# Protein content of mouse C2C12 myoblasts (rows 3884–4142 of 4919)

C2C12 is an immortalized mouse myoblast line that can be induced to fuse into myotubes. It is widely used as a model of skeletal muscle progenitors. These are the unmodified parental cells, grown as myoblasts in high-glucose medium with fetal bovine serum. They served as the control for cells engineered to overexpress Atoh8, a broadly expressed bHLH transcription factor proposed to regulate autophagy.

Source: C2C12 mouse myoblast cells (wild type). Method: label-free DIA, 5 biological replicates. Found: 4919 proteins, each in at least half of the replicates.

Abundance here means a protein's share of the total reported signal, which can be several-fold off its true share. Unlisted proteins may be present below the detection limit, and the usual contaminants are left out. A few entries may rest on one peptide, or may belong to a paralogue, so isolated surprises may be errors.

Trappc2l [Q9JME7]: 8.8 ppm; Ep300 [B2RWS6]: 8.8 ppm; Bptf [A2A654]: 8.8 ppm; Tmx2 [Q9D710]: 8.8 ppm; Tulp3 [O88413]: 8.8 ppm; Ldb1 [P70662]: 8.7 ppm; Pdpn [Q62011]: 8.7 ppm, seen in 3 of 5; Numbl [O08919]: 8.7 ppm, seen in 3 of 5; Aven [Q9D9K3]: 8.7 ppm, seen in 3 of 5; Fyn [P39688]: 8.7 ppm; Tfip11 [Q9ERA6]: 8.7 ppm; Exoc6b [A6H5Z3]: 8.6 ppm; Sugp1 [Q8CH02]: 8.6 ppm; Vps41 [Q5KU39]: 8.6 ppm; Dnm1 [A0A0J9YUE9]: 8.6 ppm, seen in 3 of 5.
Prkab1 [Q9R078]: 8.6 ppm; Als2 [Q920R0]: 8.6 ppm; Fgfr1 [P16092]: 8.6 ppm; Lcp1 [Q61233]: 8.5 ppm; Gins4 [Q99LZ3]: 8.5 ppm; Kat7 [Q5SVQ0]: 8.5 ppm; Csnk1g1 [Q8BTH8]: 8.5 ppm, seen in 4 of 5; Kptn [Q8VCX6]: 8.5 ppm; Vamp5 [Q9Z2P8]: 8.5 ppm; 5031439G07Rik [B1APX2]: 8.5 ppm; Morc2a [Q69ZX6]: 8.5 ppm; Ppp2r5a [Q6PD03]: 8.5 ppm; Mink1 [Q9JM52]: 8.4 ppm, seen in 4 of 5; Sdc1 [P18828]: 8.4 ppm; Fbxl8 [Q8CIG9]: 8.4 ppm.
Jagn1 [Q5XKN4]: 8.4 ppm; Thg1l [Q9CY52]: 8.4 ppm; Splicing factor C9orf78 homolog (Q3TQI7): 8.4 ppm; Ackr3 [P56485]: 8.4 ppm; Kidins220 [A0A1Y7VME9]: 8.4 ppm, seen in 4 of 5; Pced1b [Q8BGX1]: 8.4 ppm; Lgals8 [Q9JL15]: 8.4 ppm; Gpx1 [P11352]: 8.4 ppm; Maea [Q4VC33]: 8.4 ppm; Cand2 [Q6ZQ73]: 8.4 ppm; Tmf1 [B9EKI3]: 8.4 ppm; Naa10 [Q3V4D5]: 8.3 ppm; Cnot11 [Q9CWN7]: 8.3 ppm; Mdc1 [Q5PSV9]: 8.3 ppm; Dipk2a [Q3USZ8]: 8.3 ppm.
Rhpn2 [Q8BWR8]: 8.3 ppm; Rab8b [P61028]: 8.3 ppm; Pom121 [Q8K3Z9]: 8.3 ppm; Otud7b [B2RUR8]: 8.3 ppm; Ate1 [Q9Z2A5]: 8.3 ppm; Gtf2e2 [Q9D902]: 8.3 ppm; Arid2 [E9Q7E2]: 8.3 ppm; Pank4 [Q80YV4]: 8.3 ppm; Smarcal1 [Q8BJL0]: 8.3 ppm; Kdm2a [P59997]: 8.2 ppm; Lrsam1 [Q80ZI6]: 8.2 ppm; Mtmr9 [Q9Z2D0]: 8.2 ppm; Elp5 [Q99L85]: 8.2 ppm; Bcr [Q6PAJ1]: 8.2 ppm; Rabl6 [Q5U3K5]: 8.2 ppm.
Col18a1 [P39061]: 8.2 ppm; Ssbp3 [Q9D032]: 8.2 ppm; Lsm14b [Q8CGC4]: 8.2 ppm; Fzd7 [Q61090]: 8.2 ppm; Klk1b27 [Q9JM71]: 8.2 ppm; Scfd2 [Q8BTY8]: 8.2 ppm; Megf10 [Q6DIB5]: 8.1 ppm; Xab2 [Q9DCD2]: 8.1 ppm; Isy1 [Q69ZQ2]: 8.1 ppm; Tdg [P56581]: 8.1 ppm; Rnaseh2a [Q9CWY8]: 8.1 ppm; Hells [Q60848]: 8.1 ppm; Gxylt1 [Q3UHH8]: 8.1 ppm; Ttc9c [Q810A3]: 8.1 ppm; Ppfia1 [B2RXQ2]: 8.1 ppm.
Psca [P57096]: 8.1 ppm; Ash2l [Q91X20]: 8.1 ppm; Aim2 [Q91VJ1]: 8.1 ppm; Slmap [Q3URD3]: 8 ppm; Arhgef10l [A2AWP8]: 8 ppm; Rabac1 [Q9Z0S9]: 8 ppm, seen in 4 of 5; Cacul1 [Q8R0X2]: 8 ppm; Errfi1 [Q99JZ7]: 8 ppm; Sowahc [Q8C0J6]: 8 ppm; Cacng1 [O70578]: 8 ppm; Rprd1a [Q8VDS4]: 8 ppm; Pars2 [Q8CFI5]: 8 ppm, seen in 4 of 5; Enpp3 [Q6DYE8]: 8 ppm; Lpin3 [Q99PI4]: 8 ppm; Steap2 [Q8BWB6]: 7.9 ppm.
Nol7 [Q9D7Z3]: 7.9 ppm; Map1lc3a [Q91VR7]: 7.9 ppm; Tbc1d13 [Q8R3D1]: 7.9 ppm; Cnpy3 [Q9DAU1]: 7.9 ppm; Tmem205 [Q91XE8]: 7.9 ppm; Sec14l2 [Q99J08]: 7.9 ppm; Tmem120a [Q8C1E7]: 7.9 ppm; Cab39l [Q9DB16]: 7.9 ppm; Mrpl10 [Q3TBW2]: 7.9 ppm; Mtm1 [Q9Z2C5]: 7.9 ppm, seen in 4 of 5; Lmbrd1 [Q8K0B2]: 7.8 ppm; Lrrk2 [Q5S006]: 7.8 ppm; Plk1 [Q07832]: 7.8 ppm; Rad9a [Q9Z0F6]: 7.8 ppm; Ggh [Q9Z0L8]: 7.8 ppm.
Ndc80 [Q9D0F1]: 7.8 ppm, seen in 4 of 5; Agpat5 [Q9D1E8]: 7.8 ppm, seen in 4 of 5; Vps13d [B1ART1]: 7.8 ppm; Selenon [D3Z2R5]: 7.8 ppm; Cc2d1a [Q8K1A6]: 7.8 ppm; Rilpl1 [Q9JJC6]: 7.8 ppm; Pon1 [P52430]: 7.8 ppm; Wdr45b [Q9CR39]: 7.7 ppm; Mettl2 [Q8BMK1]: 7.7 ppm; Arf1 [P84078]: 7.7 ppm; Igfbp6 [P47880]: 7.7 ppm; Tmem168 [Q91VX9]: 7.7 ppm; Pls1 [Q3V0K9]: 7.7 ppm; Nudt14 [Q9D142]: 7.7 ppm; Ifi30 [Q9ESY9]: 7.7 ppm.
Mkln1 [O89050]: 7.7 ppm; Rbm19 [Q8R3C6]: 7.7 ppm; Vps50 [Q8CI71]: 7.7 ppm; Atoh8 [Q99NA2]: 7.7 ppm; Kbtbd2 [G3X9X1]: 7.7 ppm; Ppip5k2 [Q6ZQB6]: 7.7 ppm; Wapl [Q65Z40]: 7.7 ppm; Bsdc1 [Q80Y55]: 7.7 ppm; Vps8 [Q0P5W1]: 7.7 ppm; Mea1 [Q64327]: 7.7 ppm; Ctif [E9Q1U6]: 7.7 ppm; Rabl3 [Q9D4V7]: 7.7 ppm, seen in 4 of 5; Pole2 [O54956]: 7.6 ppm; Ap1s2 [Q3TIV9]: 7.6 ppm; St3gal2 [Q11204]: 7.6 ppm.
Pnisr [A2AJT4]: 7.6 ppm; Znf428 [Q8C1M2]: 7.6 ppm; Gm17949 [A0A1B0GRV7]: 7.6 ppm; Lemd3 [Q9WU40]: 7.6 ppm; Cmc2 [Q8K199]: 7.6 ppm; Atp9b [P98195]: 7.6 ppm; Atp7a [Q64430]: 7.6 ppm; Popdc1 [Q9ES83]: 7.6 ppm; Jak1 [B1ASP2]: 7.6 ppm; Cnnm3 [Q32NY4]: 7.6 ppm; Dhx38 [Q80X98]: 7.6 ppm; Pik3r1 [P26450]: 7.6 ppm; Rngtt [O55236]: 7.6 ppm; Morf4l1 [A0A087WQB0]: 7.6 ppm; Smpd1 [Q04519]: 7.6 ppm.
Gpsm1 [Q6IR34]: 7.5 ppm; Mgat1 [P27808]: 7.5 ppm; Zdhhc20 [Q5Y5T1]: 7.5 ppm; Kif21a [Q9QXL2]: 7.5 ppm; Paox [Q8C0L6]: 7.5 ppm; Cpq [Q9WVJ3]: 7.5 ppm; Flcn [Q8QZS3]: 7.5 ppm; Abhd1 [Q9QZC8]: 7.4 ppm, seen in 4 of 5; Anapc5 [Q8BTZ4]: 7.4 ppm; Nacc1 [Q7TSZ8]: 7.4 ppm; Fcf1 [Q9CTH6]: 7.4 ppm; Smg1 [Q8BKX6]: 7.4 ppm; Atg12 [Q9CQY1]: 7.4 ppm; Hddc3 [Q9D114]: 7.4 ppm; Kifc1 [Q9QWT9]: 7.4 ppm.
Zmym4 [A2A791]: 7.4 ppm; Mrpl34 [Q99N91]: 7.4 ppm; Abhd13 [Q80UX8]: 7.4 ppm; Pik3c2a [Q61194]: 7.4 ppm; Cfap418 [Q3UJP5]: 7.3 ppm; Stac2 [Q8R1B0]: 7.3 ppm, seen in 3 of 5; Triap1 [Q9D8Z2]: 7.3 ppm; Mrps35 [A0A0R4J0L6]: 7.3 ppm, seen in 3 of 5; Fnbp4 [Q6ZQ03]: 7.3 ppm; Pdpr [Q7TSQ8]: 7.3 ppm; Cacna2d1 [O08532]: 7.3 ppm, seen in 3 of 5; Fam107b [Q3TGF2]: 7.3 ppm; Tpst2 [O88856]: 7.3 ppm; Arih2 [Q9Z1K6]: 7.2 ppm; Tsen2 [Q6P7W5]: 7.2 ppm, seen in 4 of 5.
Gpnmb [Q99P91]: 7.2 ppm; Smad4 [P97471]: 7.2 ppm; Eri3 [Q8C460]: 7.2 ppm; Sft2d2 [Q8VD57]: 7.2 ppm; Gtf2e1 [Q9D0D5]: 7.2 ppm; Zc3h4 [Q6ZPZ3]: 7.2 ppm; Rhod [P97348]: 7.2 ppm; Capn7 [Q9R1S8]: 7.1 ppm, seen in 3 of 5; Uvrag [Q8K245]: 7.1 ppm; Mrgprf [Q8VCJ6]: 7.1 ppm, seen in 4 of 5; Clic5 [Q8BXK9]: 7.1 ppm; Arnt [P53762]: 7.1 ppm; Ythdc2 [B2RR83]: 7.1 ppm; Nt5c3a [Q9D020]: 7.1 ppm; Tpx2 [A2APB8]: 7.1 ppm.
Rnf2 [Q9CQJ4]: 7 ppm, seen in 4 of 5; Sufu [Q9Z0P7]: 7 ppm; Vps39 [Q8R5L3]: 7 ppm; Lnpk [Q7TQ95]: 7 ppm; Poglut1 [Q8BYB9]: 7 ppm; P3h4 [Q8K2B0]: 7 ppm; Rfx1 [P48377]: 7 ppm; Egln1 [Q91YE3]: 7 ppm; Mrps12 [O35680]: 7 ppm; Ncaph2 [Q8BSP2]: 7 ppm; Gstz1 [Q9WVL0]: 7 ppm; Slc25a40 [Q8BGP6]: 7 ppm; Nckipsd [Q9ESJ4]: 6.9 ppm; Pcmtd2 [Q8BHD8]: 6.9 ppm; Ipo13 [Q8K0C1]: 6.9 ppm.
Pak4 [Q8BTW9]: 6.9 ppm; Prkrip1 [Q9CWV6]: 6.9 ppm; Timp2 [P25785]: 6.9 ppm; Fam168a [Q8BGZ2]: 6.9 ppm; Men1 [O88559]: 6.9 ppm; Rlim [Q9WTV7]: 6.9 ppm; Elp6 [Q8BK75]: 6.9 ppm; Ccdc86 [Q9JJ89]: 6.9 ppm; Rfc1 [P35601]: 6.9 ppm; Aqp5 [Q9WTY4]: 6.9 ppm; Mapk9 [Q9WTU6]: 6.9 ppm; Gm55359 [A0A2I3BQS8]: 6.8 ppm; Man1c1 [Q6NXK9]: 6.8 ppm; Maff [O54791]: 6.8 ppm; Ints6 [Q6PCM2]: 6.8 ppm.
Agpat4 [Q8K4X7]: 6.8 ppm; Acot8 [P58137]: 6.8 ppm; Ptpn21 [Q62136]: 6.8 ppm; Nectin2 [P32507]: 6.8 ppm; Map3k4 [O08648]: 6.8 ppm; Chac2 [Q9CQG1]: 6.8 ppm; Arap1 [Q4LDD4]: 6.8 ppm; Dync1i1 [O88485]: 6.8 ppm, seen in 3 of 5; Bcl10 [Q9Z0H7]: 6.8 ppm; Phip [Q8VDD9]: 6.8 ppm; Gfod1 [Q3UHD2]: 6.8 ppm; Frmd6 [Q8C0V9]: 6.8 ppm; Wdtc1 [Q80ZK9]: 6.8 ppm; Fpgt [G5E8F4]: 6.8 ppm; Igfbp2 [P47877]: 6.8 ppm.
Med29 [Q9DB91]: 6.8 ppm; Btf3l4 [Q9CQH7]: 6.7 ppm; Spout1 [Q3UHX9]: 6.7 ppm; Engase [Q8BX80]: 6.7 ppm; Cdc42ep4 [Q9JM96]: 6.7 ppm; Hirip3 [Q8BLH7]: 6.7 ppm; Kyat3 [Q71RI9]: 6.7 ppm; Dph1 [Q5NCQ5]: 6.7 ppm; Akap8l [Q9R0L7]: 6.7 ppm; Nxf3 [Q4ZGD9]: 6.7 ppm; Ahdc1 [Q6PAL7]: 6.7 ppm; Lamb2 [Q61292]: 6.7 ppm; Tdrd5 [Q5VCS6]: 6.7 ppm; Urb2 [E9Q7L1]: 6.6 ppm; Tfb1m [Q8JZM0]: 6.6 ppm.
Mib1 [Q80SY4]: 6.6 ppm, seen in 4 of 5; Tor1a [Q9ER39]: 6.6 ppm; Fbxl15 [Q91W61]: 6.6 ppm; Txn2 [P97493]: 6.6 ppm.